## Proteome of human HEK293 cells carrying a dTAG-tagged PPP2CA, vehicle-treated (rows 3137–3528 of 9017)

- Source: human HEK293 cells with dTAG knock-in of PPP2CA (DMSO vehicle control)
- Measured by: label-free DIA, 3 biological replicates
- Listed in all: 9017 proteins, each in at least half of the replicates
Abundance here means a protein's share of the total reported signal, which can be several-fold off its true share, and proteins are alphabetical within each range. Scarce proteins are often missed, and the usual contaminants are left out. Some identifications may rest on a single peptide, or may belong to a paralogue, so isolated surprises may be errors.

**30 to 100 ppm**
{"gene": "ABHD14B", "name": "Putative protein-lysine deacylase ABHD14B"}
{"gene": "ACTR10", "name": "Actin-related protein 10"}
{"gene": "ADAT2", "name": "tRNA-specific adenosine deaminase 2"}
{"gene": "ADO", "name": "2-aminoethanethiol dioxygenase"}
{"gene": "AGPAT1", "name": "1-acyl-sn-glycerol-3-phosphate acyltransferase alpha"}
{"gene": "AHCTF1", "name": "Protein ELYS"}
{"gene": "ALG11", "name": "GDP-Man:Man(3)GlcNAc(2)-PP-Dol alpha-1,2-mannosyltransferase"}
{"gene": "ALG2", "name": "Alpha-1,3/1,6-mannosyltransferase ALG2"}
{"gene": "BCL10", "name": "B-cell lymphoma/leukemia 10"}
{"gene": "BIRC5", "name": "Baculoviral IAP repeat-containing protein 5"}
{"gene": "BUB1B", "name": "Mitotic checkpoint serine/threonine-protein kinase BUB1 beta"}
{"gene": "CNOT2", "name": "CCR4-NOT transcription complex subunit 2"}
{"gene": "COIL", "name": "Coilin"}
{"gene": "CRYZL1", "name": "Quinone oxidoreductase-like protein 1"}
{"gene": "CTDSPL2", "name": "CTD small phosphatase-like protein 2"}
{"gene": "DCP1A", "name": "mRNA-decapping enzyme 1A"}
{"gene": "ESF1", "name": "ESF1 homolog"}
{"gene": "FADD", "name": "FAS-associated death domain protein"}
{"gene": "GAMT", "name": "Guanidinoacetate N-methyltransferase"}
{"gene": "GATB", "name": "Glutamyl-tRNA(Gln) amidotransferase subunit B, mitochondrial"}
{"gene": "GBF1", "name": "Golgi-specific brefeldin A-resistance guanine nucleotide exchange factor 1"}
{"gene": "GEMIN2", "name": "Gem-associated protein 2"}
{"gene": "GINS1", "name": "DNA replication complex GINS protein PSF1"}
{"gene": "GIT1/GIT2", "name": "ARF GTPase-activating protein GIT1"}
{"gene": "GLB1", "name": "Beta-galactosidase"}
{"gene": "GPN1", "name": "GPN-loop GTPase 1"}
{"gene": "GSTZ1", "name": "Maleylacetoacetate isomerase"}
{"gene": "HMOX1", "name": "Heme oxygenase 1"}
{"gene": "IRF2BPL", "name": "Probable E3 ubiquitin-protein ligase IRF2BPL"}
{"gene": "KIF22", "name": "Kinesin-like protein KIF22"}
{"gene": "LRRC4B", "name": "Leucine-rich repeat-containing protein 4B"}
{"gene": "MACF1", "name": ""}
{"gene": "MIEN1", "name": "Migration and invasion enhancer 1"}
{"gene": "MON2", "name": "Protein MON2 homolog"}
{"gene": "MRPS26", "name": "Small ribosomal subunit protein mS26"}
{"gene": "MTPAP", "name": "Poly(A) RNA polymerase, mitochondrial"}
{"gene": "NBN", "name": "Nibrin"}
{"gene": "NFXL1", "name": "NF-X1-type zinc finger protein NFXL1"}
{"gene": "NOP10", "name": "H/ACA ribonucleoprotein complex subunit 3"}
{"gene": "NR2F1/NR2F2/NR2F6", "name": "COUP transcription factor 1"}
{"gene": "OPA3", "name": "Optic atrophy 3 protein"}
{"gene": "PHPT1", "name": "14 kDa phosphohistidine phosphatase"}
{"gene": "PIP4K2A/PIP4K2B", "name": "Phosphatidylinositol 5-phosphate 4-kinase type-2 alpha"}
{"gene": "PITRM1", "name": "Presequence protease, mitochondrial"}
{"gene": "POLA2", "name": "DNA polymerase alpha subunit B"}
{"gene": "RADX", "name": "RPA-related protein RADX"}
{"gene": "REPS1", "name": "RalBP1-associated Eps domain-containing protein 1"}
{"gene": "RRAS/RRAS2", "name": "Ras-related protein R-Ras"}
{"gene": "SLC5A3", "name": "Sodium/myo-inositol cotransporter"}
{"gene": "SMARCC2", "name": "SWI/SNF complex subunit SMARCC2"}
{"gene": "SNTB2", "name": "Beta-2-syntrophin"}
{"gene": "SPECC1L", "name": "Cytospin-A"}
{"gene": "SUZ12", "name": "Polycomb protein SUZ12"}
{"gene": "TIGAR", "name": "Fructose-2,6-bisphosphatase TIGAR"}
{"gene": "TMEM131", "name": "Transmembrane protein 131"}
{"gene": "TNKS1BP1", "name": "182 kDa tankyrase-1-binding protein"}
{"gene": "TRAPPC5", "name": "Trafficking protein particle complex subunit 5"}
{"gene": "TRIP11", "name": "Thyroid receptor-interacting protein 11"}
{"gene": "TSSC4", "name": "U5 small nuclear ribonucleoprotein TSSC4"}
{"gene": "TUT4", "name": "Terminal uridylyltransferase 4"}
{"gene": "UBE2Z", "name": "Ubiquitin-conjugating enzyme E2 Z"}
{"gene": "URB2", "name": "Unhealthy ribosome biogenesis protein 2 homolog"}
{"gene": "WBP2", "name": "WW domain-binding protein 2"}
{"gene": "WDR6", "name": "tRNA (34-2'-O)-methyltransferase regulator WDR6"}
{"gene": "WIPI2", "name": "WD repeat domain phosphoinositide-interacting protein 2"}
{"gene": "WLS", "name": "Protein wntless homolog"}
{"gene": "YIPF4", "name": "Protein YIPF4"}
{"gene": "ZMYM2", "name": "Zinc finger MYM-type protein 2"}
{"gene": "ZNF346", "name": "Zinc finger protein 346"}
{"gene": "ZNF503/ZNF703", "name": "Zinc finger protein 503"}

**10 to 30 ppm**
{"gene": "A1BG", "name": "Alpha-1B-glycoprotein"}
{"gene": "AAMDC", "name": "Mth938 domain-containing protein"}
{"gene": "AARSD1", "name": "Alanyl-tRNA editing protein Aarsd1"}
{"gene": "AASS", "name": "Alpha-aminoadipic semialdehyde synthase, mitochondrial"}
{"gene": "ABRACL", "name": "Costars family protein ABRACL"}
{"gene": "ACBD6", "name": "Acyl-CoA-binding domain-containing protein 6"}
{"gene": "ADPGK", "name": "ADP-dependent glucokinase"}
{"gene": "AKT2", "name": "RAC-beta serine/threonine-protein kinase"}
{"gene": "ALAD", "name": "Delta-aminolevulinic acid dehydratase"}
{"gene": "ALG10B", "name": "Dol-P-Glc:Glc(2)Man(9)GlcNAc(2)-PP-Dol alpha-1,2-glucosyltransferase"}
{"gene": "ALG9", "name": "Alpha-1,2-mannosyltransferase ALG9"}
{"gene": "AMFR", "name": "E3 ubiquitin-protein ligase AMFR"}
{"gene": "ANAPC2", "name": "Anaphase-promoting complex subunit 2"}
{"gene": "ANK2", "name": "Ankyrin-2"}
{"gene": "ANKRD28", "name": "Serine/threonine-protein phosphatase 6 regulatory ankyrin repeat subunit A"}
{"gene": "ANLN", "name": "Anillin"}
{"gene": "AP1S2", "name": "AP-1 complex subunit sigma-2"}
{"gene": "APOOL", "name": "MICOS complex subunit MIC27"}
{"gene": "ARID1B", "name": "AT-rich interactive domain-containing protein 1B"}
{"gene": "ARIH1", "name": "E3 ubiquitin-protein ligase ARIH1"}
{"gene": "ASCC1", "name": "Activating signal cointegrator 1 complex subunit 1"}
{"gene": "ASDURF", "name": "ASNSD1 upstream open reading frame protein"}
{"gene": "ASPH", "name": "Aspartyl/asparaginyl beta-hydroxylase"}
{"gene": "ATPAF1", "name": "ATP synthase mitochondrial F1 complex assembly factor 1"}
{"gene": "ATXN2", "name": "Ataxin-2"}
{"gene": "ATXN3", "name": "Ataxin-3"}
{"gene": "ATXN7L3B", "name": "Ataxin-7-like protein 3B"}
{"gene": "B2M", "name": "Beta-2-microglobulin"}
{"gene": "BABAM1", "name": "BRISC and BRCA1-A complex member 1"}
{"gene": "BCS1L", "name": "Mitochondrial chaperone BCS1"}
{"gene": "BIRC6", "name": "Dual E2 ubiquitin-conjugating enzyme/E3 ubiquitin-protein ligase BIRC6"}
{"gene": "BLOC1S1", "name": "Biogenesis of lysosome-related organelles complex 1 subunit 1"}
{"gene": "BORCS5", "name": "BLOC-1-related complex subunit 5"}
{"gene": "BORCS6", "name": "BLOC-1-related complex subunit 6"}
{"gene": "BPGM", "name": "Bisphosphoglycerate mutase"}
{"gene": "BRAWNIN", "name": ""}
{"gene": "C11orf54", "name": "Ester hydrolase C11orf54"}
{"gene": "C11orf68", "name": "UPF0696 protein C11orf68"}
{"gene": "C2CD5", "name": "C2 domain-containing protein 5"}
{"gene": "CA8", "name": "Carbonic anhydrase-related protein"}
{"gene": "CBL", "name": "E3 ubiquitin-protein ligase CBL"}
{"gene": "CBX4", "name": "E3 SUMO-protein ligase CBX4"}
{"gene": "CCDC137", "name": "Coiled-coil domain-containing protein 137"}
{"gene": "CD109", "name": "CD109 antigen"}
{"gene": "CDAN1", "name": "Codanin-1"}
{"gene": "CDK5", "name": "Cyclin-dependent kinase 5"}
{"gene": "CDKL5/PRKD1/PRKD2/…", "name": "Cyclin-dependent kinase-like 5"}
{"gene": "CENPF", "name": "Centromere protein F"}
{"gene": "CEP85", "name": "Centrosomal protein of 85 kDa"}
{"gene": "CHCHD4", "name": "Mitochondrial intermembrane space import and assembly protein 40"}
{"gene": "CHEK2", "name": "Serine/threonine-protein kinase Chk2"}
{"gene": "CHMP2B/CORO2A", "name": "Charged multivesicular body protein 2b"}
{"gene": "CHMP7", "name": "Charged multivesicular body protein 7"}
{"gene": "CHUK", "name": "Inhibitor of nuclear factor kappa-B kinase subunit alpha"}
{"gene": "CISD1", "name": "CDGSH iron-sulfur domain-containing protein 1"}
{"gene": "CLN6", "name": "Ceroid-lipofuscinosis neuronal protein 6"}
{"gene": "CNOT10", "name": "CCR4-NOT transcription complex subunit 10"}
{"gene": "CORO1B", "name": "Coronin-1B"}
{"gene": "CRNKL1", "name": "Crooked neck-like protein 1"}
{"gene": "DCAF6", "name": "DDB1- and CUL4-associated factor 6"}
{"gene": "DDB2", "name": "DNA damage-binding protein 2"}
{"gene": "DDI1", "name": "Protein DDI1 homolog 1"}
{"gene": "DDX10", "name": "Probable ATP-dependent RNA helicase DDX10"}
{"gene": "DDX31", "name": "ATP-dependent DNA helicase DDX31"}
{"gene": "DIDO1", "name": "Death-inducer obliterator 1"}
{"gene": "DLGAP5", "name": "Disks large-associated protein 5"}
{"gene": "DOCK7", "name": "Dedicator of cytokinesis protein 7"}
{"gene": "DYNLL2", "name": "Dynein light chain 2, cytoplasmic"}
{"gene": "EHHADH", "name": "Peroxisomal bifunctional enzyme"}
{"gene": "EIF2D", "name": "Eukaryotic translation initiation factor 2D"}
{"gene": "EMC2", "name": "ER membrane protein complex subunit 2"}
{"gene": "EMC4", "name": "ER membrane protein complex subunit 4"}
{"gene": "EP400", "name": "E1A-binding protein p400"}
{"gene": "ERCC2", "name": "General transcription and DNA repair factor IIH helicase subunit XPD"}
{"gene": "ERMP1", "name": "Endoplasmic reticulum metallopeptidase 1"}
{"gene": "EXD2", "name": "Exonuclease 3'-5' domain-containing protein 2"}
{"gene": "EXOC3", "name": "Exocyst complex component 3"}
{"gene": "EXOC7", "name": "Exocyst complex component 7"}
{"gene": "F11R", "name": "Junctional adhesion molecule A"}
{"gene": "FAM120B", "name": "Constitutive coactivator of peroxisome proliferator-activated receptor gamma"}
{"gene": "FAM53C", "name": "Protein FAM53C"}
{"gene": "FDX1", "name": "Adrenodoxin, mitochondrial"}
{"gene": "FECH", "name": "Ferrochelatase, mitochondrial"}
{"gene": "FKBP15", "name": "FK506-binding protein 15"}
{"gene": "FNBP4", "name": "Formin-binding protein 4"}
{"gene": "FNDC3A", "name": "Fibronectin type-III domain-containing protein 3A"}
{"gene": "FTH1", "name": "Ferritin heavy chain"}
{"gene": "GAK", "name": "Cyclin-G-associated kinase"}
{"gene": "GALNT7", "name": "N-acetylgalactosaminyltransferase 7"}
{"gene": "GAS1", "name": "Growth arrest-specific protein 1"}
{"gene": "GATC", "name": "Glutamyl-tRNA(Gln) amidotransferase subunit C, mitochondrial"}
{"gene": "GATD1", "name": "Glutamine amidotransferase-like class 1 domain-containing protein 1"}
{"gene": "GCC2", "name": "GRIP and coiled-coil domain-containing protein 2"}
{"gene": "GEMIN6", "name": "Gem-associated protein 6"}
{"gene": "GGA2", "name": "ADP-ribosylation factor-binding protein GGA2"}
{"gene": "GINS3", "name": "DNA replication complex GINS protein PSF3"}
{"gene": "GNB2", "name": "Guanine nucleotide-binding protein G(I)/G(S)/G(T) subunit beta-2"}
{"gene": "GNG10", "name": "Guanine nucleotide-binding protein G(I)/G(S)/G(O) subunit gamma-10"}
{"gene": "GOLT1B", "name": "Vesicle transport protein GOT1B"}
{"gene": "GPATCH11", "name": "G patch domain-containing protein 11"}
{"gene": "GPSM1", "name": "G-protein-signaling modulator 1"}
{"gene": "GSK3B", "name": "Glycogen synthase kinase-3 beta"}
{"gene": "HAUS4", "name": "HAUS augmin-like complex subunit 4"}
{"gene": "HLA-C", "name": "HLA class I histocompatibility antigen, C alpha chain"}
{"gene": "HPCAL1", "name": "Hippocalcin-like protein 1"}
{"gene": "HSD17B11", "name": "Estradiol 17-beta-dehydrogenase 11"}
{"gene": "ING1", "name": "Inhibitor of growth protein 1"}
{"gene": "INTS13", "name": "Integrator complex subunit 13"}
{"gene": "IPO13", "name": "Importin-13"}
{"gene": "JUP", "name": "Junction plakoglobin"}
{"gene": "KALRN/TRIO", "name": "Kalirin"}
{"gene": "KCTD9", "name": "BTB/POZ domain-containing protein KCTD9"}
{"gene": "KEAP1", "name": "Kelch-like ECH-associated protein 1"}
{"gene": "KHDRBS3", "name": "KH domain-containing, RNA-binding, signal transduction-associated protein 3"}
{"gene": "KSR1", "name": "Kinase suppressor of Ras 1"}
{"gene": "LAGE3", "name": "EKC/KEOPS complex subunit LAGE3"}
{"gene": "LGALS1", "name": "Galectin-1"}
{"gene": "LGALSL", "name": "Galectin-related protein"}
{"gene": "LRRC1", "name": "Leucine-rich repeat-containing protein 1"}
{"gene": "LRRC41", "name": "Leucine-rich repeat-containing protein 41"}
{"gene": "LRRFIP1", "name": "Leucine-rich repeat flightless-interacting protein 1"}
{"gene": "LZTFL1", "name": "Leucine zipper transcription factor-like protein 1"}
{"gene": "MAIP1", "name": "m-AAA protease-interacting protein 1, mitochondrial"}
{"gene": "MAK16", "name": "Protein MAK16 homolog"}
{"gene": "MAN2B1", "name": "Lysosomal alpha-mannosidase"}
{"gene": "MAP1S", "name": "Microtubule-associated protein 1S"}
{"gene": "MAP2K3", "name": "Dual specificity mitogen-activated protein kinase kinase 3"}
{"gene": "MAP4K5", "name": "Mitogen-activated protein kinase kinase kinase kinase 5"}
{"gene": "MAP7", "name": "Ensconsin"}
{"gene": "MAP7D1", "name": "MAP7 domain-containing protein 1"}
{"gene": "MAPRE3", "name": "Microtubule-associated protein RP/EB family member 3"}
{"gene": "MARK1/MARK2/MARK3/…", "name": "Serine/threonine-protein kinase MARK1"}
{"gene": "MECR", "name": "Enoyl-[acyl-carrier-protein] reductase, mitochondrial"}
{"gene": "MED15", "name": "Mediator of RNA polymerase II transcription subunit 15"}
{"gene": "MED29", "name": "Mediator of RNA polymerase II transcription subunit 29"}
{"gene": "MEMO1", "name": "Protein MEMO1"}
{"gene": "METTL16", "name": "RNA N(6)-adenosine-methyltransferase METTL16"}
{"gene": "METTL7A", "name": ""}
{"gene": "MINPP1", "name": "Multiple inositol polyphosphate phosphatase 1"}
{"gene": "MKRN2", "name": "E3 ubiquitin-protein ligase makorin-2"}
{"gene": "MORF4L1", "name": "Mortality factor 4-like protein 1"}
{"gene": "MOXD1", "name": "DBH-like monooxygenase protein 1"}
{"gene": "MPC2", "name": "Mitochondrial pyruvate carrier 2"}
{"gene": "MPG", "name": "DNA-3-methyladenine glycosylase"}
{"gene": "MPHOSPH8", "name": "M-phase phosphoprotein 8"}
{"gene": "MRPL50", "name": "Large ribosomal subunit protein mL50"}
{"gene": "MRPL58", "name": "Large ribosomal subunit protein mL62"}
{"gene": "MRPS12", "name": "Small ribosomal subunit protein uS12m"}
{"gene": "MRPS30", "name": "Large ribosomal subunit protein mL65"}
{"gene": "MRPS35", "name": "Small ribosomal subunit protein mS35"}
{"gene": "MSI1", "name": "RNA-binding protein Musashi homolog 1"}
{"gene": "MSL3", "name": "MSL complex subunit 3"}
{"gene": "MT-ND4", "name": "NADH-ubiquinone oxidoreductase chain 4"}
{"gene": "MTA3", "name": "Metastasis-associated protein MTA3"}
{"gene": "MTHFS", "name": "5-formyltetrahydrofolate cyclo-ligase"}
{"gene": "MTOR", "name": "Serine/threonine-protein kinase mTOR"}
{"gene": "MVD", "name": "Diphosphomevalonate decarboxylase"}
{"gene": "MYC", "name": "Myc proto-oncogene protein"}
{"gene": "MZT2B", "name": "Mitotic-spindle organizing protein 2B"}
{"gene": "NAA30", "name": "N-alpha-acetyltransferase 30"}
{"gene": "NAIF1", "name": "Nuclear apoptosis-inducing factor 1"}
{"gene": "NCKIPSD", "name": "NCK-interacting protein with SH3 domain"}
{"gene": "NDC80", "name": "Kinetochore protein NDC80 homolog"}
{"gene": "NECAP2", "name": "Adaptin ear-binding coat-associated protein 2"}
{"gene": "NFKBIB", "name": "NF-kappa-B inhibitor beta"}
{"gene": "NFS1", "name": "Cysteine desulfurase"}
{"gene": "NFYB", "name": "Nuclear transcription factor Y subunit beta"}
{"gene": "NGDN", "name": "Neuroguidin"}
{"gene": "NIPBL", "name": "Nipped-B-like protein"}
{"gene": "NIPSNAP3A", "name": "Protein NipSnap homolog 3A"}
{"gene": "NIT1", "name": "Deaminated glutathione amidase"}
{"gene": "NOP9", "name": "Nucleolar protein 9"}
{"gene": "NT5C3A", "name": "Cytosolic 5'-nucleotidase 3A"}
{"gene": "NT5DC3", "name": "5'-nucleotidase domain-containing protein 3"}
{"gene": "NUDT16", "name": "U8 snoRNA-decapping enzyme"}
{"gene": "NUDT16L1", "name": "Tudor-interacting repair regulator protein"}
{"gene": "ORC2", "name": "Origin recognition complex subunit 2"}
{"gene": "ORC3", "name": "Origin recognition complex subunit 3"}
{"gene": "OSBPL8", "name": "Oxysterol-binding protein-related protein 8"}
{"gene": "OTUD4", "name": "OTU domain-containing protein 4"}
{"gene": "OVCA2", "name": "Esterase OVCA2"}
{"gene": "OXA1L", "name": "Mitochondrial inner membrane protein OXA1L"}
{"gene": "OXSM", "name": "3-oxoacyl-[acyl-carrier-protein] synthase, mitochondrial"}
{"gene": "P4HA1", "name": "Prolyl 4-hydroxylase subunit alpha-1"}
{"gene": "PADI2", "name": "Protein-arginine deiminase type-2"}
{"gene": "PARVA/PARVB", "name": "Alpha-parvin"}
{"gene": "PDCD2", "name": "Programmed cell death protein 2"}
{"gene": "PDLIM3", "name": "PDZ and LIM domain protein 3"}
{"gene": "PDLIM7", "name": "PDZ and LIM domain protein 7"}
{"gene": "PDS5B", "name": "Sister chromatid cohesion protein PDS5 homolog B"}
{"gene": "PEX11B", "name": "Peroxisomal membrane protein 11B"}
{"gene": "PHAX", "name": "Phosphorylated adapter RNA export protein"}
{"gene": "PHF14", "name": "PHD finger protein 14"}
{"gene": "PHF8", "name": "Histone lysine demethylase PHF8"}
{"gene": "PHIP", "name": "PH-interacting protein"}
{"gene": "PI4KB", "name": "Phosphatidylinositol 4-kinase beta"}
{"gene": "PIP4K2C", "name": "Phosphatidylinositol 5-phosphate 4-kinase type-2 gamma"}
{"gene": "PIR", "name": "Pirin"}
{"gene": "PKN1", "name": "Serine/threonine-protein kinase N1"}
{"gene": "PKP3", "name": "Plakophilin-3"}
{"gene": "PNISR", "name": "Arginine/serine-rich protein PNISR"}
{"gene": "POLE", "name": "DNA polymerase epsilon catalytic subunit A"}
{"gene": "POLE4", "name": "DNA polymerase epsilon subunit 4"}
{"gene": "POLG", "name": "DNA polymerase subunit gamma-1"}
{"gene": "POLR3C", "name": "DNA-directed RNA polymerase III subunit RPC3"}
{"gene": "POLR3F", "name": "DNA-directed RNA polymerase III subunit RPC6"}
{"gene": "POLR3G", "name": "DNA-directed RNA polymerase III subunit RPC7"}
{"gene": "POM121/POM121C", "name": "Nuclear envelope pore membrane protein POM 121"}
{"gene": "PPP1R10", "name": "Serine/threonine-protein phosphatase 1 regulatory subunit 10"}
{"gene": "PRIM2", "name": "DNA primase large subunit"}
{"gene": "PRKAR1A", "name": "cAMP-dependent protein kinase type I-alpha regulatory subunit"}
{"gene": "PRKD2", "name": "Serine/threonine-protein kinase D2"}
{"gene": "PRRC2B", "name": "Protein PRRC2B"}
{"gene": "PTGES2", "name": "Prostaglandin E synthase 2"}
{"gene": "PTPN2", "name": "Tyrosine-protein phosphatase non-receptor type 2"}
{"gene": "RAB5B", "name": "Ras-related protein Rab-5B"}
{"gene": "RAMAC", "name": "RNA guanine-N7 methyltransferase activating subunit"}
{"gene": "RANBP17/XPO7", "name": "Ran-binding protein 17"}
{"gene": "RANGRF", "name": "Ran guanine nucleotide release factor"}
{"gene": "RBMS1", "name": "RNA-binding motif, single-stranded-interacting protein 1"}
{"gene": "RC3H2", "name": "Roquin-2"}
{"gene": "RMDN1", "name": "Regulator of microtubule dynamics protein 1"}
{"gene": "RMDN3", "name": "Regulator of microtubule dynamics protein 3"}
{"gene": "RNF114", "name": "E3 ubiquitin-protein ligase RNF114"}
{"gene": "RNF123", "name": "E3 ubiquitin-protein ligase RNF123"}
{"gene": "RNF2", "name": "E3 ubiquitin-protein ligase RING2"}
{"gene": "RPAP1", "name": "RNA polymerase II-associated protein 1"}
{"gene": "RPF1", "name": "Ribosome production factor 1"}
{"gene": "RPP38", "name": "Ribonuclease P protein subunit p38"}
{"gene": "RPRD2", "name": "Regulation of nuclear pre-mRNA domain-containing protein 2"}
{"gene": "RRAS2", "name": "Ras-related protein R-Ras2"}
{"gene": "RUFY1", "name": "RUN and FYVE domain-containing protein 1"}
{"gene": "SAMD4B", "name": "Protein Smaug homolog 2"}
{"gene": "SCAMP1", "name": "Secretory carrier-associated membrane protein 1"}
{"gene": "SCARB1", "name": "Scavenger receptor class B member 1"}
{"gene": "SCIN", "name": "Scinderin"}
{"gene": "SCYL2", "name": "SCY1-like protein 2"}
{"gene": "SDF2L1", "name": "Stromal cell-derived factor 2-like protein 1"}
{"gene": "SDF4", "name": "45 kDa calcium-binding protein"}
{"gene": "SDHC", "name": "Succinate dehydrogenase cytochrome b560 subunit, mitochondrial"}
{"gene": "SEC62", "name": "Translocation protein SEC62"}
{"gene": "SEL1L", "name": "Protein sel-1 homolog 1"}
{"gene": "SENP3", "name": "Sentrin-specific protease 3"}
{"gene": "SEPTIN6", "name": "Septin-6"}
{"gene": "SETD3", "name": "Actin-histidine N-methyltransferase"}
{"gene": "SFXN4", "name": "Sideroflexin-4"}
{"gene": "SHTN1", "name": "Shootin-1"}
{"gene": "SIMC1", "name": "SUMO-interacting motif-containing protein 1"}
{"gene": "SIN3A", "name": "Paired amphipathic helix protein Sin3a"}
{"gene": "SKIV2L", "name": ""}
{"gene": "SLC39A10", "name": "Zinc transporter ZIP10"}
{"gene": "SLC39A14", "name": "Metal cation symporter ZIP14"}
{"gene": "SLC9A3R1", "name": ""}
{"gene": "SMAD2/SMAD3", "name": "Mothers against decapentaplegic homolog 2"}
{"gene": "SMAD4", "name": "Mothers against decapentaplegic homolog 4"}
{"gene": "SMARCB1", "name": "SWI/SNF-related matrix-associated actin-dependent regulator of chromatin subfamily B member 1"}
{"gene": "SNAP29", "name": "Synaptosomal-associated protein 29"}
{"gene": "SNAP47", "name": "Synaptosomal-associated protein 47"}
{"gene": "SNX4", "name": "Sorting nexin-4"}
{"gene": "SORBS3", "name": "Vinexin"}
{"gene": "SPATA5L1", "name": ""}
{"gene": "SPC24", "name": "Kinetochore protein Spc24"}
{"gene": "SPDL1", "name": "Protein Spindly"}
{"gene": "SPOUT1", "name": "28S rRNA (uridine-N(3))-methyltransferase"}
{"gene": "SPTLC2", "name": "Serine palmitoyltransferase 2"}
{"gene": "SRC/YES1", "name": "Proto-oncogene tyrosine-protein kinase Src"}
{"gene": "SRPK2", "name": "SRSF protein kinase 2"}
{"gene": "STAT3", "name": "Signal transducer and activator of transcription 3"}
{"gene": "STRN3", "name": "Striatin-3"}
{"gene": "STXBP1", "name": "Syntaxin-binding protein 1"}
{"gene": "SUMF2", "name": "Inactive C-alpha-formylglycine-generating enzyme 2"}
{"gene": "SUN1", "name": "SUN domain-containing protein 1"}
{"gene": "SYNGR2", "name": "Synaptogyrin-2"}
{"gene": "SZRD1", "name": "SUZ RNA-binding domain-containing"}
{"gene": "TAMM41", "name": "Phosphatidate cytidylyltransferase, mitochondrial"}
{"gene": "TAOK2", "name": "Serine/threonine-protein kinase TAO2"}
{"gene": "TAPBP", "name": "Tapasin"}
{"gene": "TBC1D1/TBC1D4", "name": "TBC1 domain family member 1"}
{"gene": "TDG", "name": "G/T mismatch-specific thymine DNA glycosylase"}
{"gene": "THAP12", "name": "52 kDa repressor of the inhibitor of the protein kinase"}
{"gene": "THUMPD3", "name": "tRNA (guanine(6)-N(2))-methyltransferase THUMP3"}
{"gene": "TJP2", "name": "Tight junction protein 2"}
{"gene": "TKFC", "name": "Triokinase/FMN cyclase"}
{"gene": "TMEM177", "name": "Transmembrane protein 177"}
{"gene": "TMEM209", "name": "Transmembrane protein 209"}
{"gene": "TMEM30A", "name": "Cell cycle control protein 50A"}
{"gene": "TMTC3", "name": "Protein O-mannosyl-transferase TMTC3"}
{"gene": "TNS3", "name": "Tensin-3"}
{"gene": "TOLLIP", "name": "Toll-interacting protein"}
{"gene": "TPMT", "name": "Thiopurine S-methyltransferase"}
{"gene": "TRAPPC1", "name": "Trafficking protein particle complex subunit 1"}
{"gene": "TRAPPC6B", "name": "Trafficking protein particle complex subunit 6B"}
{"gene": "TRIM65", "name": "E3 ubiquitin-protein ligase TRIM65"}
{"gene": "TRMT5", "name": "tRNA (guanine(37)-N(1))-methyltransferase"}
{"gene": "TRUB1", "name": "Pseudouridylate synthase TRUB1"}
{"gene": "TSPYL1", "name": "Testis-specific Y-encoded-like protein 1"}
{"gene": "TXN2", "name": "Thioredoxin, mitochondrial"}
{"gene": "UBAP2", "name": "Ubiquitin-associated protein 2"}
{"gene": "UBE2Q1/UBE2Q2", "name": "Ubiquitin-conjugating enzyme E2 Q1"}
{"gene": "UBQLN4", "name": "Ubiquilin-4"}
{"gene": "UBXN4", "name": "UBX domain-containing protein 4"}
{"gene": "UBXN6", "name": "UBX domain-containing protein 6"}
{"gene": "URB1", "name": "Nucleolar pre-ribosomal-associated protein 1"}
{"gene": "UXT", "name": "Protein UXT"}
{"gene": "VKORC1L1", "name": "Vitamin K epoxide reductase complex subunit 1-like protein 1"}
{"gene": "VPS11", "name": "Vacuolar protein sorting-associated protein 11 homolog"}
{"gene": "VPS51", "name": "Vacuolar protein sorting-associated protein 51 homolog"}
{"gene": "VPS52", "name": "Vacuolar protein sorting-associated protein 52 homolog"}
{"gene": "WDR11", "name": "WD repeat-containing protein 11"}
{"gene": "WDR44", "name": "WD repeat-containing protein 44"}
{"gene": "XIAP", "name": "E3 ubiquitin-protein ligase XIAP"}
{"gene": "YAP1", "name": "Transcriptional coactivator YAP1"}
{"gene": "YDJC", "name": "Carbohydrate deacetylase"}
{"gene": "YOD1", "name": "Ubiquitin thioesterase OTU1"}
{"gene": "YTHDC1", "name": "YTH domain-containing protein 1"}
{"gene": "ZKSCAN8", "name": "Zinc finger protein with KRAB and SCAN domains 8"}
{"gene": "ZMYM1", "name": "Zinc finger MYM-type protein 1"}
{"gene": "ZMYM4", "name": "Zinc finger MYM-type protein 4"}
{"gene": "ZNF318", "name": "Zinc finger protein 318"}
{"gene": "ZNF768", "name": "Zinc finger protein 768"}
{"gene": "ZNHIT2", "name": "Zinc finger HIT domain-containing protein 2"}
{"gene": "ZNHIT6", "name": "Box C/D snoRNA protein 1"}